**Rabbit serum proteins six weeks after Schistosoma japonicum infection compared with before infection**

New Zealand rabbits were infected with cercariae of the blood fluke Schistosoma japonicum, and pooled serum taken 6 weeks later was compared with pooled serum from the same animals before infection. By this stage adult worms in the mesenteric veins have begun releasing eggs, which trap in the liver and trigger granulomatous inflammation. Albumin and IgG were partly removed before label-free proteomics.

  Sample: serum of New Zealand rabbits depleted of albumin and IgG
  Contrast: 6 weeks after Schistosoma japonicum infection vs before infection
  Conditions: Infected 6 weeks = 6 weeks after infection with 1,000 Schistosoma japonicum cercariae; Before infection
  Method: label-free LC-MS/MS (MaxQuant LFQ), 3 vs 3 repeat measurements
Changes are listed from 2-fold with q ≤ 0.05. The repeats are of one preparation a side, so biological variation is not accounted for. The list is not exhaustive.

Of 277 proteins tested, 59 were higher and 48 lower in “Infected 6 weeks” than in “Before infection”.

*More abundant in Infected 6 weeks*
  Ig-like domain-containing protein (G1U693) — 15×, 3/3 agree
  Tenascin C (TNC) — 13×, 3/3 agree
  Alpha-1-acid glycoprotein (ORM1) — 13×, 3/3 agree
  Serum amyloid A-1 protein (SAA1) — 12×, 3/3 agree
  Nidogen 1 (G1TAQ7) — 12×, 3/3 agree
  Ig-like domain-containing protein (A0A5F9C5N8) — 11×, 3/3 agree
  IgM heavy chain VDJ region (A0A0C6G3N9) — 8.4×, 3/3 agree
  Polymeric immunoglobulin receptor (PIGR) — 8.4×, 3/3 agree
  CN hydrolase domain-containing protein (VNN1) — 6.5×, 3/3 agree
  Ig-like domain-containing protein (G1TNQ1) — 6×, 3/3 agree
  Clusterin (CLU) — 5.9×, 3/3 agree
  Ig alpha chain C region (P01879) — 5.6×, 3/3 agree
  Ig-like domain-containing protein (G1TNC5) — 5.4×, 3/3 agree
  Fibrinogen beta chain (FGB) — 5.3×, 3/3 agree
  Adhesion molecule VCAM-1 (VCAM-1) — 4.9×, 3/3 agree
  IgG heavy chain VDJ region (A0A0C6FQU5) — 4.9×, 3/3 agree
  Ig-like domain-containing protein (G1TYD2) — 4.8×, 3/3 agree
  Microfibril associated protein 4 (MFAP4) — 4.7×, 3/3 agree
  Immunoglobulin heavy constant mu (IGHM) — 4.5×, 3/3 agree
  Ig-like domain-containing protein (A0A5F9DEL1) — 4.2×, 3/3 agree
  Complement C1q subcomponent subunit A (ADIC) — 4×, 3/3 agree
  Immunoglobulin J chain (JCHAIN) — 4×, 3/3 agree
  Ig-like domain-containing protein (G1U6P5) — 4×, 3/3 agree
  Ig-like domain-containing protein (G1T804) — 3.9×, 3/3 agree
  IgM light chain (A0A1Y1B9K3) — 3.8×, 3/3 agree
  Ig kappa chain V region AH80-5 (P01697) — 3.7×, 3/3 agree
  Ig gamma chain C region (P01870) — 3.6×, 3/3 agree
  Collagen-binding protein (SERPINH1) — 3.6×, 3/3 agree
  Serpin family A member 3 (SERPINA3) — 3.5×, 3/3 agree
  Ig-like domain-containing protein (G1TY57) — 3.5×, 3/3 agree
  C1q domain-containing protein (LOC100352491) — 3×, 3/3 agree
  Fibronectin (FN1) — 2.9×, 3/3 agree
  IgM light chain (A0A1Y1BDY8) — 2.8×, 3/3 agree
  Uromodulin (UMOD) — 2.8×, 3/3 agree
  Fibrinogen alpha chain (FGA) — 2.8×, 3/3 agree
  SERPIN domain-containing protein (A0A5F9C4W7) — 2.8×, 3/3 agree
  Adiponectin B (ADIB) — 2.7×, 3/3 agree
  Ig-like domain-containing protein (A0A5F9C7H2) — 2.7×, 2/2 agree
  Transforming growth factor-beta-induced protein ig-h3 (TGFBI) — 2.7×, 3/3 agree
  Ceruloplasmin (CP) — 2.7×, 3/3 agree
  Collagen type III alpha 1 chain (COL3A1) — 2.6×, 3/3 agree
  Ig-like domain-containing protein (G1TRK9) — 2.5×, 3/3 agree
  Galectin-3-binding protein (LGALS3BP) — 2.5×, 3/3 agree
  Mannan binding lectin serine peptidase 1 (MASP1) — 2.5×, 3/3 agree
  Monocyte differentiation antigen CD14 (CD14) — 2.5×, 3/3 agree
  Calsyntenin 1 (CLSTN1) — 2.4×, 3/3 agree
  IgG light chain (A0A1Y1BBR2) — 2.4×, 3/3 agree
  Inter-alpha-trypsin inhibitor heavy chain H3 (ITIH3) — 2.3×, 3/3 agree
  Pyruvate kinase PKM (PKM) — 2.3×, 3/3 agree
  Apolipoprotein B (APOB) — 2.3×, 3/3 agree
  Ig-like domain-containing protein (A0A5F9DAC7) — 2.2×, 2/2 agree
  EGF containing fibulin extracellular matrix protein 1 (EFEMP1) — 2.1×, 3/3 agree
  Hemopexin (TRIM3) — 2×, 3/3 agree
  C-type lectin domain-containing protein (G1SVR4) — 2×, 3/3 agree
  Fetuin B (FETUB) — 2×, 3/3 agree
  Haptoglobin (HP) — 2×, 3/3 agree

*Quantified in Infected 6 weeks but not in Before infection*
  Serum amyloid A protein (G1SHI6) — 3/3 replicates
  Immunglobulin heavy chain variable region (G1SZZ4) — 3/3 replicates
  Surfactant protein D (SFTPD) — 3/3 replicates

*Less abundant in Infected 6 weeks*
  Albumin domain-containing protein (LOC103350776) — 110×, 3/3 agree
  Afamin (AFM) — 22×, 3/3 agree
  Actinin alpha 1 (ACTN1) — 5.8×, 3/3 agree
  Complement component C8 gamma chain (C8G) — 5.5×, 3/3 agree
  Cholesteryl ester transfer protein (CETP) — 5.2×, 2/2 agree
  Carboxylic ester hydrolase (G1SF18) — 5.1×, 3/3 agree
  Apolipoprotein A-I (APOA1) — 4.7×, 3/3 agree
  Carboxylic ester hydrolase (G1T6X7) — 4.7×, 3/3 agree
  Talin 1 (TLN1) — 4.6×, 3/3 agree
  Filamin A, alpha isoform 2 (Predicted) (FLNA) — 4.3×, 3/3 agree
  Myosin heavy chain 9 (MYH9) — 4.1×, 3/3 agree
  Complement component C8 beta chain (C8B) — 3.9×, 3/3 agree
  Serpin family B member 10 (SERPINB10) — 3.7×, 3/3 agree
  Histidine-rich glycoprotein (HRG) — 3.7×, 3/3 agree
  Corticosteroid-binding globulin (SERPINA6) — 3.7×, 3/3 agree
  RAP1B, member of RAS oncogene family (A0A5F9D525) — 3.6×, 2/2 agree
  Selenium binding protein 1 (SELENBP1) — 3.5×, 3/3 agree
  Tropomyosin 4 (TPM4) — 3.4×, 3/3 agree
  Peroxiredoxin 6 (PRDX6) — 3.4×, 3/3 agree
  Serum paraoxonase/lactonase 3 (PON3) — 3.3×, 3/3 agree
  Apolipoprotein H (CEP112) — 3.2×, 3/3 agree
  Transgelin (TAGLN2) — 3.1×, 3/3 agree
  Complement component C8 alpha chain (C8A) — 3×, 3/3 agree
  COesterase domain-containing protein (G1T6K0) — 2.9×, 3/3 agree
  Tubulin beta chain (TUBB) — 2.8×, 3/3 agree
  Peptidyl-prolyl cis-trans isomerase A (PPIA) — 2.7×, 3/3 agree
  Apolipoprotein C-IV (APOC4) — 2.7×, 3/3 agree
  Apolipoprotein M (APOM) — 2.6×, 3/3 agree
  Serum paraoxonase/arylesterase 1 (PON1) — 2.5×, 3/3 agree
  CN hydrolase domain-containing protein (G1SGU0) — 2.5×, 3/3 agree
  Carboxypeptidase N subunit 2 (CPN2) — 2.5×, 3/3 agree
  Aminopeptidase N (ANPEP) — 2.5×, 3/3 agree
  Fibulin-5 (FBLN5) — 2.4×, 2/2 agree
  Creatine kinase (G1SVY8) — 2.4×, 3/3 agree
  EF-hand domain-containing protein (G1TKL2) — 2.3×, 3/3 agree
  Retinol-binding protein 4 (RBP4) — 2.3×, 3/3 agree
  Contactin 1 (CNTN1) — 2.2×, 3/3 agree
  Macrophage stimulating 1 (MST1) — 2.2×, 3/3 agree
  Alpha-1B-glycoprotein (A1BG) — 2.2×, 3/3 agree
  Actin-depolymerizing factor (GSN) — 2.2×, 3/3 agree
  Proteasome subunit beta (PSMB2) — 2.1×, 3/3 agree
  Apolipoprotein C-I (APOC1) — 2×, 3/3 agree
  Proteasome subunit alpha type (PSMA6) — 2×, 3/3 agree
  Complement factor H related 5 (CFHR5) — 2×, 2/2 agree

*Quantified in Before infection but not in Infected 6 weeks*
  Fibroblast activation protein alpha (FAP) — 3/3 replicates
  Coronin (CORO1A) — 3/3 replicates
  Pleckstrin (PLEK) — 3/3 replicates
  Chloride intracellular channel protein 1 (CLIC1) — 3/3 replicates

Higher at 6 weeks are acute-phase proteins (serum amyloid A, alpha-1-acid glycoprotein, SERPINA3, fibrinogen beta) and many immunoglobulin chains together with J chain and the polymeric immunoglobulin receptor, consistent with inflammation and an antibody response to the parasite. Lower are negative acute-phase and lipoprotein-associated proteins such as apolipoprotein A-I, afamin, histidine-rich glycoprotein and paraoxonase 1. The lower levels of cytoskeletal and platelet proteins such as talin, filamin A, myosin-9 and pleckstrin may reflect differences in platelet release during clotting rather than infection. Each group is one pool of serum from the same four rabbits, run three times, so differences between animals are not captured.